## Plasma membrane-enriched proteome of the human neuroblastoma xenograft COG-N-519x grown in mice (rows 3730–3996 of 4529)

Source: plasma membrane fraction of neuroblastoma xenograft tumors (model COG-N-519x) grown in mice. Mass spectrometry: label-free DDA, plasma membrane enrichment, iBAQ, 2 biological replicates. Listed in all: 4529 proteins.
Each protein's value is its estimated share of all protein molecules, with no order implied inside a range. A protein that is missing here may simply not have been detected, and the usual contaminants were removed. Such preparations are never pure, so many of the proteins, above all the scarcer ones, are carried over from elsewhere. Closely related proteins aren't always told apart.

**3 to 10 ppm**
* ANK3 (Ankyrin-3) [Q12955]
* ARHGEF28 (Rho guanine nucleotide exchange factor 28) [Q8N1W1]
* ARMC9 (LisH domain-containing protein ARMC9) [Q7Z3E5]
* ASAP1 (Arf-GAP with SH3 domain, ANK repeat and PH domain-containing protein 1) [Q9ULH1]
* ATXN2L (Ataxin-2-like protein) [Q8WWM7]
* BABAM1 (BRISC and BRCA1-A complex member 1) [Q9NWV8]
* C6orf47 (Uncharacterized protein C6orf47) [O95873]
* CASP2 (Caspase-2) [P42575]
* CDKN2AIP (CDKN2A-interacting protein) [Q9NXV6]
* CEP41 (Centrosomal protein of 41 kDa) [Q9BYV8]
* CMPK1 (UMP-CMP kinase) [P30085]
* CNOT10 (CCR4-NOT transcription complex subunit 10) [Q9H9A5]
* CNOT3 (CCR4-NOT transcription complex subunit 3) [O75175]
* CORO1B (Coronin-1B) [Q9BR76]
* CPNE2 (Copine-2) [Q96FN4]
* CPNE7 (Copine-7) [Q9UBL6]
* CPNE8 (Copine-8) [Q86YQ8]
* CRYZ (Quinone oxidoreductase) [Q08257]
* CTCF (Transcriptional repressor CTCF) [P49711]
* CTPS2 (CTP synthase 2) [Q9NRF8]
* CUL2 (Cullin-2) [Q13617]
* DAGLA (Diacylglycerol lipase-alpha) [Q9Y4D2]
* DDX55 (ATP-dependent RNA helicase DDX55) [Q8NHQ9]
* DECR1 (2,4-dienoyl-CoA reductase [(3E)-enoyl-CoA-producing], mitochondrial) [Q16698]
* DEPTOR (DEP domain-containing mTOR-interacting protein) [Q8TB45]
* DHPS (Deoxyhypusine synthase) [P49366]
* DHX36 (ATP-dependent DNA/RNA helicase DHX36) [Q9H2U1]
* DISP2 (Protein dispatched homolog 2) [A7MBM2]
* DTYMK (Thymidylate kinase) [P23919]
* ELAPOR1 (Endosome/lysosome-associated apoptosis and autophagy regulator 1) [Q6UXG2]
* EPB41L5 (Band 4.1-like protein 5) [Q9HCM4]
* FAF1 (FAS-associated factor 1) [Q9UNN5]
* FAM120A (Constitutive coactivator of PPAR-gamma-like protein 1) [Q9NZB2]
* FAM210B (Protein FAM210B, mitochondrial) [Q96KR6]
* FIP1L1 (Pre-mRNA 3'-end-processing factor FIP1) [Q6UN15]
* FLII (Protein flightless-1 homolog) [Q13045]
* FMNL2 (Formin-like protein 2) [Q96PY5]
* FN3K (Fructosamine-3-kinase) [Q9H479]
* FN3KRP (Ketosamine-3-kinase) [Q9HA64]
* FZD5 (Frizzled-5) [Q13467]
* GINS3 (DNA replication complex GINS protein PSF3) [Q9BRX5]
* GTF3C5 (General transcription factor 3C polypeptide 5) [Q9Y5Q8]
* HAUS7 (HAUS augmin-like complex subunit 7) [Q99871]
* HERC4 (Probable E3 ubiquitin-protein ligase HERC4) [Q5GLZ8]
* IGF1R (Insulin-like growth factor 1 receptor) [P08069]
* IMPACT (Protein IMPACT) [Q9P2X3]
* ISLR2 (Immunoglobulin superfamily containing leucine-rich repeat protein 2) [Q6UXK2]
* ITPR2 (Inositol 1,4,5-trisphosphate-gated calcium channel ITPR2) [Q14571]
* JAK1 (Tyrosine-protein kinase JAK1) [P23458]
* KAT7 (Histone acetyltransferase KAT7) [O95251]
* KCT2 (Keratinocyte-associated transmembrane protein 2) [Q8NC54]
* KLHL22 (Kelch-like protein 22) [Q53GT1]
* LRRTM4 (Leucine-rich repeat transmembrane neuronal protein 4) [Q86VH4]
* LSM14B (Protein LSM14 homolog B) [Q9BX40]
* MAPK13/MAPK12 (Mitogen-activated protein kinase 13) [O15264]
* MFAP1 (Microfibrillar-associated protein 1) [P55081]
* MON2 (Protein MON2 homolog) [Q7Z3U7]
* MPRIP (Myosin phosphatase Rho-interacting protein) [Q6WCQ1]
* MRC1 (Macrophage mannose receptor 1) [P22897]
* MYH11 (Myosin-11) [P35749]
* NCAPG2 (Condensin-2 complex subunit G2) [Q86XI2]
* NECAB3 (N-terminal EF-hand calcium-binding protein 3) [Q96P71]
* NOLC1 (Nucleolar and coiled-body phosphoprotein 1) [Q14978]
* NOS1AP (Carboxyl-terminal PDZ ligand of neuronal nitric oxide synthase protein) [O75052]
* NOVA2 (RNA-binding protein Nova-2) [Q9UNW9]
* NTNG2 (Netrin-G2) [Q96CW9]
* NUMBL (Numb-like protein) [Q9Y6R0]
* ORC5 (Origin recognition complex subunit 5) [O43913]
* P4HTM (Transmembrane prolyl 4-hydroxylase) [Q9NXG6]
* PCDHGC3 (Protocadherin gamma-C3) [Q9UN70]
* PCYT1B (Choline-phosphate cytidylyltransferase B) [Q9Y5K3]
* PDE3B (cGMP-inhibited 3',5'-cyclic phosphodiesterase 3B) [Q13370]
* PGM2 (Phosphopentomutase) [Q96G03]
* PHLDB1 (Pleckstrin homology-like domain family B member 1) [Q86UU1]
* PHYHIPL (Phytanoyl-CoA hydroxylase-interacting protein-like) [Q96FC7]
* PI4KA (Phosphatidylinositol 4-kinase alpha) [P42356]
* PITPNA (Phosphatidylinositol transfer protein alpha isoform) [Q00169]
* PLS1 (Plastin-1) [Q14651]
* POGZ (Pogo transposable element with ZNF domain) [Q7Z3K3]
* POLG (DNA polymerase subunit gamma-1) [P54098]
* POMGNT1 (Protein O-linked-mannose beta-1,2-N-acetylglucosaminyltransferase 1) [Q8WZA1]
* PRLHR (Prolactin-releasing peptide receptor) [P49683]
* PRRC2A (Protein PRRC2A) [P48634]
* PTK2 (Focal adhesion kinase 1) [Q05397]
* RAB29 (Ras-related protein Rab-7L1) [O14966]
* RABEP1 (Rab GTPase-binding effector protein 1) [Q15276]
* RAD51C (DNA repair protein RAD51 homolog 3) [O43502]
* RING1 (E3 ubiquitin-protein ligase RING1) [Q06587]
* RNF20 (E3 ubiquitin-protein ligase BRE1A) [Q5VTR2]
* RNF214 (RING finger protein 214) [Q8ND24]
* RNF34 (E3 ubiquitin-protein ligase RNF34) [Q969K3]
* RPS6KA5 (Ribosomal protein S6 kinase alpha-5) [O75582]
* RSF1 (Remodeling and spacing factor 1) [Q96T23]
* RTF2 (Replication termination factor 2) [Q9BY42]
* SCPEP1 (Retinoid-inducible serine carboxypeptidase) [Q9HB40]
* SENP3 (Sentrin-specific protease 3) [Q9H4L4]
* SGCB (Beta-sarcoglycan) [Q16585]
* SGCE (Epsilon-sarcoglycan) [O43556]
* SLC12A6 (Solute carrier family 12 member 6) [Q9UHW9]
* SLC27A1 (Long-chain fatty acid transport protein 1) [Q6PCB7]
* SLC29A2 (Equilibrative nucleoside transporter 2) [Q14542]
* SLC2A6 (Solute carrier family 2, facilitated glucose transporter member 6) [Q9UGQ3]
* SLIT3 (Slit homolog 3 protein) [O75094]
* SNX9 (Sorting nexin-9) [Q9Y5X1]
* SORCS3 (VPS10 domain-containing receptor SorCS3) [Q9UPU3]
* SULF2 (Extracellular sulfatase Sulf-2) [Q8IWU5]
* TBK1 (Serine/threonine-protein kinase TBK1) [Q9UHD2]
* TCF25 (Ribosome quality control complex subunit TCF25) [Q9BQ70]
* TEX2 (Testis-expressed protein 2) [Q8IWB9]
* TMF1 (TATA element modulatory factor) [P82094]
* TRAF2 (TNF receptor-associated factor 2) [Q12933]
* TRPM4 (Transient receptor potential cation channel subfamily M member 4) [Q8TD43]
* TRRAP (Transformation/transcription domain-associated protein) [Q9Y4A5]
* TSC2 (Tuberin) [P49815]
* TXNDC16 (Thioredoxin domain-containing protein 16) [Q9P2K2]
* UBE2V2 (Ubiquitin-conjugating enzyme E2 variant 2) [Q15819]
* UBE3C (Ubiquitin-protein ligase E3C) [Q15386]
* UBXN8 (UBX domain-containing protein 8) [O00124]
* USP11 (Ubiquitin carboxyl-terminal hydrolase 11) [P51784]
* VAV2 (Guanine nucleotide exchange factor VAV2) [P52735]
* VPS37A (Vacuolar protein sorting-associated protein 37A) [Q8NEZ2]
* VPS39 (Vam6/Vps39-like protein) [Q96JC1]
* WDR41 (WD repeat-containing protein 41) [Q9HAD4]
* WDR75 (WD repeat-containing protein 75) [Q8IWA0]

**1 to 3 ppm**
* ACIN1 (Apoptotic chromatin condensation inducer in the nucleus) [Q9UKV3]
* ADAM9 (Disintegrin and metalloproteinase domain-containing protein 9) [Q13443]
* ADGRA3 (Adhesion G protein-coupled receptor A3) [Q8IWK6]
* AKT2 (RAC-beta serine/threonine-protein kinase) [P31751]
* ALG13 (UDP-N-acetylglucosamine transferase subunit ALG13) [Q9NP73]
* AP3B1 (AP-3 complex subunit beta-1) [O00203]
* APPL2 (DCC-interacting protein 13-beta) [Q8NEU8]
* ARAF (Serine/threonine-protein kinase A-Raf) [P10398]
* ARFGEF1 (Brefeldin A-inhibited guanine nucleotide-exchange protein 1) [Q9Y6D6]
* ATRN (Attractin) [O75882]
* BCCIP (BRCA2 and CDKN1A-interacting protein) [Q9P287]
* BRSK2 (Serine/threonine-protein kinase BRSK2) [Q8IWQ3]
* CACNA1B (Voltage-dependent N-type calcium channel subunit alpha-1B) [Q00975]
* CAPN1 (Calpain-1 catalytic subunit) [P07384]
* CCDC86 (Coiled-coil domain-containing protein 86) [Q9H6F5]
* CCDC97 (Coiled-coil domain-containing protein 97) [Q96F63]
* CCND1 (G1/S-specific cyclin-D1) [P24385]
* CDH24 (Cadherin-24) [Q86UP0]
* CDH4 (Cadherin-4) [P55283]
* CELF3 (CUGBP Elav-like family member 3) [Q5SZQ8]
* CENPB (Major centromere autoantigen B) [P07199]
* CFDP1 (Craniofacial development protein 1) [Q9UEE9]
* CHML (Rab proteins geranylgeranyltransferase component A 2) [P26374]
* CLMN (Calmin) [Q96JQ2]
* CNNM2 (Metal transporter CNNM2) [Q9H8M5]
* CNOT11 (CCR4-NOT transcription complex subunit 11) [Q9UKZ1]
* COMTD1 (Catechol O-methyltransferase domain-containing protein 1) [Q86VU5]
* CORO2A (Coronin-2A) [Q92828]
* CPT1C (Palmitoyl thioesterase CPT1C) [Q8TCG5]
* CSNK1G1 (Casein kinase I isoform gamma-1) [Q9HCP0]
* CSNK1G3 (Casein kinase I isoform gamma-3) [Q9Y6M4]
* CSPG4 (Chondroitin sulfate proteoglycan 4) [Q6UVK1]
* CUSTOS (Protein CUSTOS) [Q96C57]
* DCLK2 (Serine/threonine-protein kinase DCLK2) [Q8N568]
* DCUN1D5 (DCN1-like protein 5) [Q9BTE7]
* DDX24 (ATP-dependent RNA helicase DDX24) [Q9GZR7]
* DDX27 (Probable ATP-dependent RNA helicase DDX27) [Q96GQ7]
* DDX51 (ATP-dependent RNA helicase DDX51) [Q8N8A6]
* DHRS1 (Dehydrogenase/reductase SDR family member 1) [Q96LJ7]
* DHX40 (Probable ATP-dependent RNA helicase DHX40) [Q8IX18]
* EML4 (Echinoderm microtubule-associated protein-like 4) [Q9HC35]
* EPHA7 (Ephrin type-A receptor 7) [Q15375]
* ERCC3 (General transcription and DNA repair factor IIH helicase/translocase subunit XPB) [P19447]
* EXOC6 (Exocyst complex component 6) [Q8TAG9]
* EXOSC1 (Exosome complex component CSL4) [Q9Y3B2]
* FANCI (Fanconi anemia group I protein) [Q9NVI1]
* FASTKD5 (FAST kinase domain-containing protein 5, mitochondrial) [Q7L8L6]
* FAT3 (Protocadherin Fat 3) [Q8TDW7]
* FJX1 (Four-jointed box protein 1) [Q86VR8]
* FNTA (Protein farnesyltransferase/geranylgeranyltransferase type-1 subunit alpha) [P49354]
* FRYL (Protein furry homolog-like) [O94915]
* GALNT1 (Polypeptide N-acetylgalactosaminyltransferase 1) [Q10472]
* GATA2 (Endothelial transcription factor GATA-2) [P23769]
* GATAD2B (Transcriptional repressor p66-beta) [Q8WXI9]
* GIGYF2 (GRB10-interacting GYF protein 2) [Q6Y7W6]
* GLE1 (mRNA export factor GLE1) [Q53GS7]
* GPATCH4 (G patch domain-containing protein 4) [Q5T3I0]
* HDHD2 (Haloacid dehalogenase-like hydrolase domain-containing protein 2) [Q9H0R4]
* HMBS (Porphobilinogen deaminase) [P08397]
* HMGCR (3-hydroxy-3-methylglutaryl-coenzyme A reductase) [P04035]
* HSDL2 (Hydroxysteroid dehydrogenase-like protein 2) [Q6YN16]
* INTS2 (Integrator complex subunit 2) [Q9H0H0]
* ITGA5 (Integrin alpha-5) [P08648]
* ITPK1 (Inositol-tetrakisphosphate 1-kinase) [Q13572]
* KIFBP (KIF-binding protein) [Q96EK5]
* LZTFL1 (Leucine zipper transcription factor-like protein 1) [Q9NQ48]
* MAN2B1 (Lysosomal alpha-mannosidase) [O00754]
* MARCHF6 (E3 ubiquitin-protein ligase MARCHF6) [O60337]
* MED23 (Mediator of RNA polymerase II transcription subunit 23) [Q9ULK4]
* MED27 (Mediator of RNA polymerase II transcription subunit 27) [Q6P2C8]
* METTL16 (RNA N(6)-adenosine-methyltransferase METTL16) [Q86W50]
* MME (Neprilysin) [P08473]
* MTARC1 (Mitochondrial amidoxime-reducing component 1) [Q5VT66]
* MYEF2 (Myelin expression factor 2) [Q9P2K5]
* NAGA (Alpha-N-acetylgalactosaminidase) [P17050]
* NCKAP5L (Nck-associated protein 5-like) [Q9HCH0]
* NLN (Neurolysin, mitochondrial) [Q9BYT8]
* NLRX1 (NLR family member X1) [Q86UT6]
* NME7 (Nucleoside diphosphate kinase homolog 7) [Q9Y5B8]
* NOL11 (Nucleolar protein 11) [Q9H8H0]
* NOL4L (Nucleolar protein 4-like) [Q96MY1]
* NOS3 (Nitric oxide synthase 3) [P29474]
* ORC3 (Origin recognition complex subunit 3) [Q9UBD5]
* OSBPL11 (Oxysterol-binding protein-related protein 11) [Q9BXB4]
* OSBPL5 (Oxysterol-binding protein-related protein 5) [Q9H0X9]
* PACSIN3 (Protein kinase C and casein kinase substrate in neurons protein 3) [Q9UKS6]
* PCK2 (Phosphoenolpyruvate carboxykinase [GTP], mitochondrial) [Q16822]
* PIK3R4 (Phosphoinositide 3-kinase regulatory subunit 4) [Q99570]
* PLEKHA7 (Pleckstrin homology domain-containing family A member 7) [Q6IQ23]
* PLXNA2 (Plexin-A2) [O75051]
* PNO1 (RNA-binding protein PNO1) [Q9NRX1]
* POLR2A (DNA-directed RNA polymerase II subunit RPB1) [P24928]
* POU2F1 (POU domain, class 2, transcription factor 1) [P14859]
* PPP4R3A (Serine/threonine-protein phosphatase 4 regulatory subunit 3A) [Q6IN85]
* PPP6R2 (Serine/threonine-protein phosphatase 6 regulatory subunit 2) [O75170]
* PRP4K (Serine/threonine-protein kinase PRP4 homolog) [Q13523]
* PRRC2C (Protein PRRC2C) [Q9Y520]
* PTCH1 (Protein patched homolog 1) [Q13635]
* PTPN12 (Tyrosine-protein phosphatase non-receptor type 12) [Q05209]
* PTPRN2 (Receptor-type tyrosine-protein phosphatase N2) [Q92932]
* RB1 (Retinoblastoma-associated protein) [P06400]
* RDH13 (Retinol dehydrogenase 13) [Q8NBN7]
* RHOF (Rho-related GTP-binding protein RhoF) [Q9HBH0]
* SARAF (Store-operated calcium entry-associated regulatory factor) [Q96BY9]
* SDC3 (Syndecan-3) [O75056]
* SEPTIN8 (Septin-8) [Q92599]
* SERPING1 (Plasma protease C1 inhibitor) [P05155]
* SKIC2 (Superkiller complex protein 2) [Q15477]
* SLC20A1 (Sodium-dependent phosphate transporter 1) [Q8WUM9]
* SNX13 (Sorting nexin-13) [Q9Y5W8]
* SNX17 (Sorting nexin-17) [Q15036]
* SPECC1L (Cytospin-A) [Q69YQ0]
* STK26 (Serine/threonine-protein kinase 26) [Q9P289]
* SUOX (Sulfite oxidase, mitochondrial) [P51687]
* TARBP2 (RISC-loading complex subunit TARBP2) [Q15633]
* TASOR (Protein TASOR) [Q9UK61]
* TBC1D5 (TBC1 domain family member 5) [Q92609]
* THOC6 (THO complex subunit 6) [Q86W42]
* TJP1 (Tight junction protein 1) [Q07157]
* TMEM151A (Transmembrane protein 151A) [Q8N4L1]
* TMEM38B (Trimeric intracellular cation channel type B) [Q9NVV0]
* TNKS1BP1 (182 kDa tankyrase-1-binding protein) [Q9C0C2]
* TOR3A (Torsin-3A) [Q9H497]
* TP53BP2 (Apoptosis-stimulating of p53 protein 2) [Q13625]
* TRIM33 (E3 ubiquitin-protein ligase TRIM33) [Q9UPN9]
* TRIM4 (E3 ubiquitin-protein ligase TRIM4) [Q9C037]
* TRMT1L (tRNA (guanine(27)-N(2))-dimethyltransferase) [Q7Z2T5]
* TRPV2 (Transient receptor potential cation channel subfamily V member 2) [Q9Y5S1]
* TTC27 (Tetratricopeptide repeat protein 27) [Q6P3X3]
* TTI1 (TELO2-interacting protein 1 homolog) [O43156]
* TTI2 (TELO2-interacting protein 2) [Q6NXR4]
* UBAP2 (Ubiquitin-associated protein 2) [Q5T6F2]
* USP15 (Ubiquitin carboxyl-terminal hydrolase 15) [Q9Y4E8]
* USP19 (Ubiquitin carboxyl-terminal hydrolase 19) [O94966]
* USP47 (Ubiquitin carboxyl-terminal hydrolase 47) [Q96K76]
* VPS25 (Vacuolar protein-sorting-associated protein 25) [Q9BRG1]
* VPS53 (Vacuolar protein sorting-associated protein 53 homolog) [Q5VIR6]
* WASHC5 (WASH complex subunit 5) [Q12768]
* WDHD1 (WD repeat and HMG-box DNA-binding protein 1) [O75717]
* ZC3H18 (Zinc finger CCCH domain-containing protein 18) [Q86VM9]
* ZDHHC9 (Palmitoyltransferase ZDHHC9) [Q9Y397]
* ZNF330 (Zinc finger protein 330) [Q9Y3S2]
* ZNF622 (Cytoplasmic 60S subunit biogenesis factor ZNF622) [Q969S3]